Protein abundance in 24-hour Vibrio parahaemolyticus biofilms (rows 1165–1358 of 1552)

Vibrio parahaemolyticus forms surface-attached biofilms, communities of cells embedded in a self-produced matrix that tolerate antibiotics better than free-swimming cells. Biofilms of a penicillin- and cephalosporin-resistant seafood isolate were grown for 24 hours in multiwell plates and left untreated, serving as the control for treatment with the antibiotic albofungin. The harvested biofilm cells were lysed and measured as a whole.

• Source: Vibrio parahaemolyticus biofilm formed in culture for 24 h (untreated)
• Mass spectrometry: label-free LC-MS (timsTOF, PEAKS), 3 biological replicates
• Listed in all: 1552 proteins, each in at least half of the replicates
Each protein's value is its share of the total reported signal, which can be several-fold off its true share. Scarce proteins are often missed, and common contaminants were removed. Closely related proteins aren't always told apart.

Rank	Gene or accession	Description	Share (ppm)	Detected in
1165	NZ_MQUE01000003.1_prot_WP_005455496.1_36	ferrous iron transport protein A	11	3/3
1166	NZ_MQUE01000015.1_prot_WP_005455357.1_77	isopenicillin N synthase family oxygenase	11	3/3
1167	NZ_MQUE01000008.1_prot_WP_021486928.1_45	NAD(P)H-dependent oxidoreductase	11	3/3
1168	glnG	nitrogen regulation protein NR(I)	11	3/3
1169	cobO	cob(I)yrinic acid a c-diamide adenosyltransferase	11	3/3
1170	lolA	outer membrane lipoprotein chaperone LolA	11	3/3
1171	yqiA	esterase YqiA	11	3/3
1172	nlpI	lipoprotein NlpI	11	3/3
1173	NZ_MQUE01000017.1_prot_WP_025591509.1_12	ABC transporter ATP-binding protein	11	3/3
1174	ung	uracil-DNA glycosylase	11	3/3
1175	NZ_MQUE01000003.1_prot_WP_005462397.1_33	ABC transporter ATP-binding protein	11	3/3
1176	NZ_MQUE01000023.1_prot_WP_029806197.1_28	heavy metal translocating P-type ATPase	11	3/3
1177	epmB	EF-P beta-lysylation protein EpmB	11	2/3
1178	NZ_MQUE01000002.1_prot_WP_024702430.1_18	MarR family transcriptional regulator	11	3/3
1179	NZ_MQUE01000017.1_prot_WP_005461743.1_14	YejL family protein	11	3/3
1180	NZ_MQUE01000020.1_prot_WP_005459338.1_20	porin	10	3/3
1181	fliH	flagellar assembly protein FliH	10	3/3
1182	NZ_MQUE01000034.1_prot_WP_005499665.1_38	acyl-CoA thioesterase	10	3/3
1183	NZ_MQUE01000017.1_prot_WP_015297024.1_13	YciK family oxidoreductase	10	3/3
1184	NZ_MQUE01000007.1_prot_WP_020904339.1_44	glycosyltransferase	10	3/3
1185	NZ_MQUE01000015.1_prot_WP_029804961.1_77	ABC-ATPase domain-containing protein	10	3/3
1186	NZ_MQUE01000016.1_prot_WP_029804291.1_10	DUF3297 family protein	10	3/3
1187	NZ_MQUE01000007.1_prot_WP_005466482.1_43	PA2169 family four-helix-bundle protein	10	3/3
1188	tesB	acyl-CoA thioesterase II	10	3/3
1189	NZ_MQUE01000022.1_prot_WP_029805915.1_26	succinylglutamate desuccinylase/aspartoacylase family protein	10	3/3
1190	opaR	transcriptional regulator OpaR	10	3/3
1191	gltS	sodium/glutamate symporter	10	3/3
1192	ubiB	ubiquinone biosynthesis regulatory protein kinase UbiB	9.9	3/3
1193	NZ_MQUE01000042.1_prot_WP_029804374.1_41	glycerate kinase	9.8	3/3
1194	NZ_MQUE01000023.1_prot_WP_005455950.1_29	DUF3622 domain-containing protein	9.8	3/3
1195	ptsN	PTS IIA-like nitrogen regulatory protein PtsN	9.7	3/3
1196	NZ_MQUE01000035.1_prot_WP_029805976.1_39	EAL domain-containing protein	9.6	3/3
1197	NZ_MQUE01000015.1_prot_WP_029806628.1_77	trans-2-enoyl-CoA reductase family protein	9.6	3/3
1198	folC	bifunctional tetrahydrofolate synthase/dihydrofolate synthase	9.5	3/3
1199	NZ_MQUE01000007.1_prot_WP_005487540.1_43	accessory factor UbiK family protein	9.3	3/3
1200	NZ_MQUE01000019.1_prot_WP_017447344.1_16	response regulator	9.2	3/3
1201	NZ_MQUE01000018.1_prot_WP_029862439.1_15	isoaspartyl peptidase/L-asparaginase	9.1	2/3
1202	glsB	glutaminase B	9.1	3/3
1203	NZ_MQUE01000022.1_prot_WP_029804559.1_27	exonuclease SbcCD subunit D	9.1	3/3
1204	NZ_MQUE01000035.1_prot_WP_011106124.1_39	EVE domain-containing protein	9.1	3/3
1205	smpB	SsrA-binding protein SmpB	9	3/3
1206	trmD	tRNA (guanosine(37)-N1)-methyltransferase TrmD	9	3/3
1207	xseA	exodeoxyribonuclease VII large subunit	8.9	3/3
1208	ebgR	transcriptional regulator EbgR	8.9	3/3
1209	NZ_MQUE01000022.1_prot_WP_025559330.1_28	sulfurtransferase	8.9	3/3
1210	NZ_MQUE01000015.1_prot_WP_005460890.1_81	RimK/LysX family protein	8.8	3/3
1211	tadA	tRNA adenosine(34) deaminase TadA	8.7	3/3
1212	NZ_MQUE01000016.1_prot_WP_024702187.1_10	M20 family metallopeptidase	8.7	3/3
1213	NZ_MQUE01000008.1_prot_WP_015297091.1_45	SPOR domain-containing protein	8.7	3/3
1214	NZ_MQUE01000022.1_prot_WP_005463541.1_28	sugar-binding transcriptional regulator	8.6	3/3
1215	NZ_MQUE01000017.1_prot_WP_015297072.1_14	DUF3413 domain-containing protein	8.6	3/3
1216	cysZ	sulfate transporter CysZ	8.5	2/3
1217	ispC	1-deoxy-D-xylulose-5-phosphate reductoisomerase	8.4	2/3
1218	NZ_MQUE01000008.1_prot_WP_029804653.1_45	heme lyase CcmF/NrfE family subunit	8.4	3/3
1219	NZ_MQUE01000006.1_prot_WP_005478835.1_42	phospholipid-binding protein MlaC	8.4	3/3
1220	cobA	uroporphyrinogen-III C-methyltransferase	8.3	3/3
1221	NZ_MQUE01000003.1_prot_WP_005462414.1_33	DUF2913 family protein	8.3	3/3
1222	NZ_MQUE01000022.1_prot_WP_025506879.1_27	glycosyl transferase family protein	8.3	3/3
1223	sbcB	exodeoxyribonuclease I	8.3	3/3
1224	NZ_MQUE01000018.1_prot_WP_005478591.1_14	response regulator	8.2	3/3
1225	NZ_MQUE01000019.1_prot_WP_005463501.1_17	chaperone NapD	8.1	3/3
1226	NZ_MQUE01000006.1_prot_WP_005461824.1_42	Maf-like protein	8.1	3/3
1227	NZ_MQUE01000034.1_prot_WP_029803895.1_39	DUF58 domain-containing protein	8.1	3/3
1228	NZ_MQUE01000017.1_prot_WP_005457963.1_12	response regulator transcription factor	8.1	3/3
1229	NZ_MQUE01000002.1_prot_WP_005456107.1_18	DNA polymerase III subunit psi	8.1	3/3
1230	hisA	1-(5-phosphoribosyl)-5-	8	3/3
1231	NZ_MQUE01000023.1_prot_WP_005482262.1_28	hypothetical protein	7.9	3/3
1232	NZ_MQUE01000001.1_prot_WP_029804213.1_59	dimethyl sulfoxide reductase subunit A	7.9	3/3
1233	csdA	cysteine desulfurase CsdA	7.8	3/3
1234	NZ_MQUE01000020.1_prot_WP_017447976.1_22	nicotinamidase	7.7	3/3
1235	NZ_MQUE01000020.1_prot_WP_025508887.1_23	DEAD/DEAH box helicase	7.7	3/3
1236	fre	NAD(P)H-flavin reductase	7.7	3/3
1237	NZ_MQUE01000003.1_prot_WP_029805348.1_33	DUF3581 domain-containing protein	7.6	3/3
1238	NZ_MQUE01000001.1_prot_WP_029805611.1_30	carboxypeptidase M32	7.6	3/3
1239	hemH	ferrochelatase	7.6	3/3
1240	fliL	flagellar basal body-associated protein FliL	7.6	3/3
1241	hemF	oxygen-dependent coproporphyrinogen oxidase	7.6	3/3
1242	NZ_MQUE01000030.1_prot_WP_005458693.1_37	LysR family transcriptional regulator	7.6	3/3
1243	NZ_MQUE01000020.1_prot_WP_029805662.1_23	hybrid-cluster NAD(P)-dependent oxidoreductase	7.5	3/3
1244	NZ_MQUE01000014.1_prot_WP_005496941.1_46	Crp/Fnr family transcriptional regulator	7.4	3/3
1245	NZ_MQUE01000003.1_prot_WP_005495957.1_36	Tim44 domain-containing protein	7.4	3/3
1246	NZ_MQUE01000002.1_prot_WP_005481076.1_20	class II glutamine amidotransferase	7.4	2/3
1247	rsmD	16S rRNA (guanine(966)-N(2))-methyltransferase RsmD	7.4	3/3
1248	rimI	ribosomal protein S18-alanine N-acetyltransferase	7.4	3/3
1249	mraY	phospho-N-acetylmuramoyl-pentapeptide-transferase	7.3	3/3
1250	cytR	DNA-binding transcriptional regulator CytR	7.3	3/3
1251	ftsN	cell division protein FtsN	7.2	3/3
1252	lhgO	L-2-hydroxyglutarate oxidase	7.2	3/3
1253	NZ_MQUE01000003.1_prot_WP_029804753.1_34	NAD(P)H-binding protein	7.2	3/3
1254	NZ_MQUE01000002.1_prot_WP_025534311.1_19	tRNA-binding protein	7.1	3/3
1255	NZ_MQUE01000019.1_prot_WP_005485085.1_17	response regulator	7.1	3/3
1256	NZ_MQUE01000015.1_prot_WP_005455283.1_79	DUF3319 domain-containing protein	7	3/3
1257	NZ_MQUE01000020.1_prot_WP_005482728.1_24	hypothetical protein	7	3/3
1258	rmf	ribosome modulation factor	6.9	3/3
1259	sixA	phosphohistidine phosphatase SixA	6.9	3/3
1260	murG	undecaprenyldiphospho-muramoylpentapeptide beta-N-acetylglucosaminyltransferase	6.9	2/3
1261	yciA	acyl-CoA thioester hydrolase YciA	6.8	3/3
1262	NZ_MQUE01000001.1_prot_WP_005464216.1_19	TolC family outer membrane protein	6.8	3/3
1263	NZ_MQUE01000003.1_prot_WP_029804347.1_32	YjjI family glycine radical enzyme	6.8	3/3
1264	cdd	cytidine deaminase	6.7	3/3
1265	NZ_MQUE01000007.1_prot_WP_025553789.1_43	SPOR domain-containing protein	6.7	3/3
1266	NZ_MQUE01000017.1_prot_WP_005465080.1_12	HI1450 family dsDNA-mimic protein	6.7	3/3
1267	NZ_MQUE01000002.1_prot_WP_005457764.1_20	AI-2E family transporter	6.6	2/3
1268	NZ_MQUE01000019.1_prot_WP_020838070.1_16	cytosine deaminase	6.6	3/3
1269	NZ_MQUE01000001.1_prot_WP_005494950.1_17	GAF domain-containing protein	6.6	3/3
1270	NZ_MQUE01000020.1_prot_WP_005479882.1_22	hypothetical protein	6.6	3/3
1271	flgM	flagellar biosynthesis anti-sigma factor FlgM	6.5	3/3
1272	slmA	nucleoid occlusion factor SlmA	6.5	3/3
1273	NZ_MQUE01000020.1_prot_WP_005482584.1_24	arginase family protein	6.5	3/3
1274	mazG	nucleoside triphosphate pyrophosphohydrolase	6.5	3/3
1275	metF	methylenetetrahydrofolate reductase	6.5	3/3
1276	NZ_MQUE01000034.1_prot_WP_029805512.1_39	ABC transporter ATP-binding protein/permease	6.5	3/3
1277	yceD	23S rRNA accumulation protein YceD	6.4	3/3
1278	ruvA	Holliday junction branch migration protein RuvA	6.4	3/3
1279	NZ_MQUE01000022.1_prot_WP_005499154.1_27	NAD(P)H-dependent oxidoreductase	6.4	3/3
1280	NZ_MQUE01000020.1_prot_WP_005479888.1_22	NifB/NifX family molybdenum-iron cluster-binding protein	6.4	3/3
1281	NZ_MQUE01000015.1_prot_WP_029804836.1_75	DEAD/DEAH box helicase	6.4	3/3
1282	NZ_MQUE01000002.1_prot_WP_005494019.1_18	YacL family protein	6.3	3/3
1283	thiQ	thiamine ABC transporter ATP-binding protein	6.3	3/3
1284	NZ_MQUE01000046.1_prot_WP_005398409.1_41	type II toxin-antitoxin system RelB/DinJ family antitoxin	6.2	3/3
1285	NZ_MQUE01000020.1_prot_WP_005464135.1_22	adenylosuccinate synthase	6.2	3/3
1286	NZ_MQUE01000004.1_prot_WP_029804285.1_40	PBP1A family penicillin-binding protein	6.2	2/3
1287	gspG	type II secretion system major pseudopilin GspG	6.2	3/3
1288	torS	TMAO reductase system sensor histidine kinase/response regulator TorS	6.1	3/3
1289	NZ_MQUE01000023.1_prot_WP_005459158.1_29	Zn-ribbon-containing protein	6.1	3/3
1290	cobT	nicotinate-nucleotide--dimethylbenzimidazole phosphoribosyltransferase	6.1	3/3
1291	NZ_MQUE01000019.1_prot_WP_005485124.1_16	SDR family oxidoreductase	6.1	3/3
1292	NZ_MQUE01000003.1_prot_WP_005462378.1_34	ATP-binding cassette domain-containing protein	6.1	3/3
1293	helD	DNA helicase IV	5.9	3/3
1294	pspF	phage shock protein operon transcriptional activator	5.9	3/3
1295	rlmA	23S rRNA (guanine(745)-N(1))-methyltransferase	5.8	3/3
1296	lolD	lipoprotein-releasing ABC transporter ATP-binding protein LolD	5.8	2/3
1297	NZ_MQUE01000014.1_prot_WP_029805358.1_67	anhydro-N-acetylmuramic acid kinase	5.8	3/3
1298	NZ_MQUE01000007.1_prot_WP_005455179.1_43	ABC transporter ATP-binding protein	5.8	3/3
1299	ilvE	branched-chain-amino-acid transaminase	5.8	3/3
1300	NZ_MQUE01000008.1_prot_WP_077345719.1_45	chemotaxis protein CheW	5.8	3/3
1301	NZ_MQUE01000014.1_prot_WP_005453786.1_53	DeoR family transcriptional regulator	5.8	3/3
1302	NZ_MQUE01000006.1_prot_WP_029804543.1_42	D-2-hydroxyacid dehydrogenase	5.8	3/3
1303	NZ_MQUE01000007.1_prot_WP_025502333.1_43	class I SAM-dependent methyltransferase	5.7	3/3
1304	glpG	rhomboid family intramembrane serine protease GlpG	5.7	3/3
1305	NZ_MQUE01000003.1_prot_WP_021453768.1_34	replication-associated recombination protein A	5.7	3/3
1306	plsX	phosphate acyltransferase PlsX	5.6	3/3
1307	NZ_MQUE01000007.1_prot_WP_029806002.1_44	RimK/LysX family protein	5.6	3/3
1308	apaG	Co2+/Mg2+ efflux protein ApaG	5.6	3/3
1309	NZ_MQUE01000014.1_prot_559	inorganic phosphate transporter	5.5	3/3
1310	glnD	bifunctional uridylyltransferase/uridylyl-removing protein GlnD	5.4	3/3
1311	NZ_MQUE01000006.1_prot_WP_029804051.1_42	MSHA biogenesis protein MshI	5.4	3/3
1312	NZ_MQUE01000007.1_prot_WP_029804914.1_43	substrate-binding domain-containing protein	5.3	2/3
1313	NZ_MQUE01000019.1_prot_WP_011106440.1_17	nitrate reductase cytochrome c-type subunit	5.3	3/3
1314	NZ_MQUE01000020.1_prot_WP_029804519.1_24	hypothetical protein	5.2	3/3
1315	NZ_MQUE01000003.1_prot_WP_029804699.1_32	thiopurine S-methyltransferase	5.2	3/3
1316	NZ_MQUE01000002.1_prot_WP_005480970.1_20	isoprenyl transferase	5.2	3/3
1317	NZ_MQUE01000001.1_prot_WP_005396177.1_11	DUF3305 domain-containing protein	5.2	3/3
1318	NZ_MQUE01000022.1_prot_WP_005463577.1_28	GMP reductase	5.1	3/3
1319	xni	flap endonuclease Xni	5.1	3/3
1320	NZ_MQUE01000042.1_prot_WP_029846737.1_40	TldD/PmbA family protein	5.1	3/3
1321	dnaQ	DNA polymerase III subunit epsilon	5	3/3
1322	NZ_MQUE01000001.1_prot_WP_029804217.1_62	molecular chaperone TorD family protein	5	3/3
1323	NZ_MQUE01000003.1_prot_WP_005495518.1_33	sporulation protein	5	3/3
1324	NZ_MQUE01000003.1_prot_WP_005462331.1_34	ATP-binding cassette domain-containing protein	5	3/3
1325	NZ_MQUE01000007.1_prot_WP_020904338.1_44	glycosyltransferase family 25 protein	5	3/3
1326	NZ_MQUE01000001.1_prot_WP_229651029.1_33	EAL domain-containing protein	4.9	2/3
1327	NZ_MQUE01000023.1_prot_WP_029804681.1_30	copper homeostasis protein CutC	4.9	3/3
1328	NZ_MQUE01000020.1_prot_WP_005454082.1_26	DUF2384 domain-containing protein	4.9	3/3
1329	NZ_MQUE01000019.1_prot_WP_015313433.1_16	Gfo/Idh/MocA family oxidoreductase	4.8	3/3
1330	pncC	nicotinamide-nucleotide amidase	4.8	3/3
1331	NZ_MQUE01000023.1_prot_WP_005460156.1_30	hydrogen peroxide-inducible genes activator	4.8	3/3
1332	NZ_MQUE01000017.1_prot_WP_005494474.1_13	DsbA family protein	4.8	3/3
1333	NZ_MQUE01000003.1_prot_3319	FAD-binding oxidoreductase	4.7	2/3
1334	NZ_MQUE01000019.1_prot_WP_011106441.1_17	acetyl-CoA C-acetyltransferase	4.7	2/3
1335	NZ_MQUE01000035.1_prot_WP_005496375.1_39	class I adenylate cyclase	4.7	3/3
1336	NZ_MQUE01000035.1_prot_WP_077345954.1_39	alpha/beta fold hydrolase	4.7	3/3
1337	NZ_MQUE01000044.1_prot_WP_020841295.1_41	methyl-accepting chemotaxis protein	4.7	3/3
1338	NZ_MQUE01000014.1_prot_WP_029804467.1_47	ABC transporter ATP-binding protein	4.6	3/3
1339	NZ_MQUE01000016.1_prot_WP_005466432.1_11	RNA-binding protein	4.6	3/3
1340	NZ_MQUE01000015.1_prot_WP_005461031.1_81	DUF3069 domain-containing protein	4.6	3/3
1341	mobA	molybdenum cofactor guanylyltransferase MobA	4.6	3/3
1342	frdD	fumarate reductase subunit FrdD	4.6	3/3
1343	NZ_MQUE01000016.1_prot_WP_029806434.1_11	GNAT family N-acetyltransferase	4.6	3/3
1344	zur	zinc uptake transcriptional repressor Zur	4.5	3/3
1345	recB	exodeoxyribonuclease V subunit beta	4.5	3/3
1346	NZ_MQUE01000015.1_prot_WP_029804887.1_74	CreA family protein	4.5	3/3
1347	NZ_MQUE01000001.1_prot_WP_015296735.1_12	formate dehydrogenase subunit gamma	4.5	3/3
1348	NZ_MQUE01000006.1_prot_WP_005497344.1_43	HD-GYP domain-containing protein	4.5	3/3
1349	NZ_MQUE01000002.1_prot_WP_024703540.1_18	NADP-dependent oxidoreductase	4.4	3/3
1350	mlaD	outer membrane lipid asymmetry maintenance protein MlaD	4.4	3/3
1351	NZ_MQUE01000016.1_prot_WP_020841649.1_12	cupin domain-containing protein	4.4	3/3
1352	NZ_MQUE01000002.1_prot_WP_029804686.1_18	N N'-diacetylchitobiose phosphorylase	4.4	3/3
1353	ispD	2-C-methyl-D-erythritol 4-phosphate cytidylyltransferase	4.3	3/3
1354	nudE	ADP compounds hydrolase NudE	4.3	3/3
1355	NZ_MQUE01000016.1_prot_WP_005478159.1_88	GGDEF domain-containing protein	4.3	3/3
1356	NZ_MQUE01000016.1_prot_WP_029804236.1_88	hypothetical protein	4.3	3/3
1357	fliF	flagellar M-ring protein FliF	4.3	3/3
1358	NZ_MQUE01000014.1_prot_WP_005488320.1_67	3-deoxy-7-phosphoheptulonate synthase	4.2	3/3